Title: Lipid composition of healthy human tongue tissue from patients with oral cancer (1 to 315 of 630)

Tongue tissue was taken from the side opposite an untreated primary oral squamous cell carcinoma, in the operating theatre before the tumour was removed, then washed and snap-frozen. Lipids were extracted with chloroform and methanol and quantified by shotgun mass spectrometry against spiked internal standards for each lipid class. This tissue serves as the healthy reference for the same patients' tumours.

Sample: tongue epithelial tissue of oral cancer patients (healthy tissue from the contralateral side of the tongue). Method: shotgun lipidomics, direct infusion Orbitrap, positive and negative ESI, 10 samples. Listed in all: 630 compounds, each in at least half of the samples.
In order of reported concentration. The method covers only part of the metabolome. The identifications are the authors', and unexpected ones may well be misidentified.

Cholesterol; PC 16:0_18:1; PC 16:0_18:2; TG 52:2; PS 18:0_18:1; TG 52:3; TG 50:2; SM 34:1;O2; PI 18:0_20:4; TG 54:3; CE 18:2; PE O-16:1_20:4; PC 18:0_18:2; PC 18:1_18:2.
PC 18:1_18:1; PC 16:0_16:0; TG 54:4; PC 16:0_20:4; TG 50:1; TG 50:3; PE 18:0_20:4; CE 18:1; PC 18:0_18:1; TG 52:4; PE O-16:1/18:1; PC 16:0_16:1; TG 48:2; TG 48:1.
PE O-18:1_20:4; PC 16:1_18:1; SM 42:2;O2; PC 18:0_20:4; PE O-18:2_20:4; PS 18:0_18:2; CL 72:8; PE O-16:1_22:6; TG 54:5; CE 16:0; PE 18:0_18:1; PE 18:0_18:2; PC 16:0_18:0: seen in 8 of 10; PE 18:1_18:1.
PE O-16:1_22:4; PE 16:0_18:1; PE O-16:1_22:5; PE O-16:1_18:2; CE 20:4; PC O-16:1_20:4; SM 42:1;O2; PS 18:1_18:1; DG 16:0_18:1; PC 18:2_18:2; PI 18:0_18:1; SM 36:1;O2; SM 34:0;O2; PI 16:0_18:1.
PS 16:0_18:1; PC 16:0_20:3; PC 18:1_20:4; PC 16:1_18:2; PC 16:1_16:1; PE 18:1_18:2; PS 18:0_22:6; TG 48:3: seen in 9 of 10; TG 46:1: seen in 9 of 10; PI 18:0_18:2; PC 14:0_18:2; PS 18:0_20:3; SM 40:1;O2; PC 15:0_18:1.
PC 14:0_16:0; TG 50:4: seen in 8 of 10; TG 51:2; PC 15:0_18:2; DG 18:1_18:1; TG 52:5; PI 18:0_20:3; TG 56:6; TG 54:6; PC 16:0_17:1; TG 46:2: seen in 8 of 10; PC 16:0_22:5; PE O-18:2/18:1; CE 16:1.
PC 17:0_18:2; PE O-18:2/22:5; Cer 34:1;O2: seen in 9 of 10; DG 18:0_20:4; PI 18:0_22:4; CL 72:7: seen in 7 of 10; PE O-18:1/18:1; PS 18:1_24:0; PC 14:0_18:1; PC 16:1_18:0; PE O-17:1/20:4; PC 18:1_20:3; PC 17:0_18:1; PE O-18:1_18:2.
TG 56:5; TG 54:2: seen in 7 of 10; PS 18:1_22:1; PC 17:1_18:1; PI 16:1_18:0; PS 18:1_22:0; PS 18:0_22:4; PE 18:1_20:4; LPC 16:0; PE O-18:2_22:6; PI 18:1_20:4; DG 16:0_18:2; PC 16:0_22:6; DG 18:0_18:1: seen in 9 of 10.
PI 18:1_18:1; TG 53:3: seen in 9 of 10; DG 18:1_18:2; PC 15:0_16:0; TG 48:0: seen in 8 of 10; PC 16:0_22:4; PS 18:1_20:0; PC 18:0_20:3; TG 56:7; PE 18:1_22:5; TG 51:3: seen in 9 of 10; SM 38:1;O2; PE 18:0_22:6; PE O-16:1/20:5.
PE O-18:1_22:6; PI 16:0_20:4; PE 16:0_18:2; TG 49:2: seen in 9 of 10; PS 16:1_18:0; PC O-16:1_18:2; PE O-18:2/18:2; TG 53:2: seen in 9 of 10; PE 16:0_22:5; LPC 18:1; PE 16:1_18:1; PE O-18:1_22:5; TG 49:1; PE O-18:2/20:5.
PS 18:1_20:1; DG 18:0_18:2; DG 16:1_18:1; PI 16:0_18:2; PS 18:1_24:1; PE O-18:1/22:4; PC 17:1_18:2; CL 72:6: seen in 7 of 10; SM 32:1;O2; PC 16:0_20:2; PS 18:0_20:4: seen in 9 of 10; PE 17:1_18:1: seen in 8 of 10; TG 56:3: seen in 9 of 10; DG 16:0_16:1.
PC O-16:0/18:2; PC O-16:0/16:0; PE O-18:2/16:0; PC O-18:1/20:4; CL 70:7; PC O-16:0/18:1; TG 56:4; PC 14:0_18:0; PE 16:0_20:4; PC 16:0_20:1; PC 16:0_20:5; PE 18:0_20:3; PC 15:0_20:4: seen in 8 of 10; TG 44:1: seen in 8 of 10.
PE 18:0_22:5; PC 17:0_20:4; PI 18:1_18:2; PE O-16:1/20:3; SM 34:2;O2; PC 18:2_20:4; PE O-18:2/22:4; PE 18:1_22:6; PE 18:1_20:3: seen in 9 of 10; PC 18:1_20:1; PI 16:0_16:1; TG 46:0: seen in 5 of 10; PC O-16:1/18:1; PA 18:0_18:1: seen in 9 of 10.
SM 40:2;O2; PE O-16:1/16:1; PE 18:0_22:4; PC 16:0_18:3; CE 18:3: seen in 7 of 10; PE 16:0_22:4; PC O-16:1_16:0; PA 18:0_18:2: seen in 9 of 10; PC O-18:1/16:0; PI 18:1_20:3; LPC 18:2; Cer 42:2;O2; PC 16:1_20:4; LPC 18:0.
PC 18:0_22:5; PC 18:1_18:3; PE O-18:2/20:3; PC O-16:0/20:4; PI 18:0_22:5; PS 16:0_18:0; PS 18:1_18:2; PC 18:1_22:5; PI 16:1_18:1; Cer 42:1;O2; PC O-18:2_20:4; CL 70:6: seen in 8 of 10; PS 18:0_22:5: seen in 7 of 10; LPC O-18:2: seen in 7 of 10.
PE 16:1_17:1: seen in 7 of 10; PS 17:0_18:1; PA 16:0_18:1; TG 53:4: seen in 7 of 10; TG 46:3: seen in 5 of 10; PC 14:0_20:4; SM 36:2;O2; TG 54:7: seen in 7 of 10; PE 16:0_22:6: seen in 9 of 10; SM 34:1;O3; PE 16:1_18:0; PI 16:0_18:0; HexCer 42:0;O4: seen in 9 of 10; DG 16:1_18:0.
SM 36:0;O2: seen in 9 of 10; SM 44:2;O2; PC 18:2_20:1; Cer 34:0;O2; PC 18:1_20:2; TG 52:6: seen in 5 of 10; LPE O-16:1; CE 20:5: seen in 5 of 10; TG 47:1: seen in 7 of 10; HexCer 42:1;O3; DG 18:0_20:3: seen in 8 of 10; PI 18:0_22:6: seen in 8 of 10; PC 18:2_20:2; TG 58:7: seen in 5 of 10.
LPE 18:0; PC O-16:0/16:1; TG 51:1: seen in 6 of 10; PA 16:0_18:2: seen in 9 of 10; PE 16:0_16:1; PG 18:1_18:2; PC 18:0_22:4; PE 16:1_22:5; PS 18:1_22:2; PE 18:1_22:4; DG 18:1_20:4: seen in 9 of 10; PS 18:0_20:2; PS 16:0_18:2; PC 16:1_17:1.
PE 18:2_18:2; CL 74:9: seen in 9 of 10; TG 50:5: seen in 5 of 10; PC 16:1_17:0; HexCer 44:1;O3: seen in 9 of 10; PE O-18:1/20:5; PE O-17:1/22:6: seen in 7 of 10; LPE 18:1; PC 18:1_20:5: seen in 8 of 10; DG 16:0_20:4; PE O-18:1/20:3; PE O-16:1/16:0; CL 74:8; PC 18:2_20:3.
PE 16:0_20:3; DG 14:0_18:1; HexCer 42:0;O3: seen in 9 of 10; PC O-18:2_16:0; TG 58:6: seen in 5 of 10; PA 16:1_18:0; PC 16:0_16:2: seen in 9 of 10; TG 44:0: seen in 5 of 10; PC 16:0_19:1; TG 49:3: seen in 6 of 10; PC 18:0_22:6: seen in 7 of 10; LPS 18:1; PE O-16:0/22:5; PA 18:1_18:2: seen in 9 of 10.
PS 18:1_24:2; PS 18:0_20:1; PC O-18:2_18:2; PS 18:0_20:0; PC O-18:1_18:2; PE O-18:1/16:1; TG 58:8: seen in 5 of 10; PC 18:0_20:5; PC O-16:1_22:5; PS 16:1_18:1; PC O-16:1_22:6: seen in 7 of 10; PS 18:2_22:1: seen in 9 of 10; PC 18:0_20:2; PE O-17:0/18:2.
PI 18:2_18:2; PE O-16:0/18:2; PS 18:1_19:0; Cer 36:1;O2: seen in 9 of 10; PE O-18:2/16:1; PI 16:0_20:3; PE O-17:1/18:2; DG 16:1_18:2: seen in 7 of 10; Cer 44:1;O2; PS 16:0_16:1: seen in 9 of 10; PE O-17:1/22:5; PC 18:1_19:1: seen in 9 of 10; PC 17:1_18:0; PC 15:0_16:1: seen in 7 of 10.
TG 51:4: seen in 6 of 10; HexCer 44:0;O4: seen in 7 of 10; PE 17:1_18:2; PC 16:1_20:3; PE 17:0_18:1; PE O-16:1/20:1; PC O-17:0_15:0.

Free cholesterol leads the list, followed by the membrane phosphatidylcholines PC 16:0_18:1 and PC 16:0_18:2, with abundant triglycerides close behind. Tetralinoleoyl cardiolipin (CL 72:8), an inner mitochondrial membrane lipid, ranks among the major species. Tongue is mostly skeletal muscle with interspersed fat, so these samples reflect muscle and adipose tissue as well as the surface epithelium.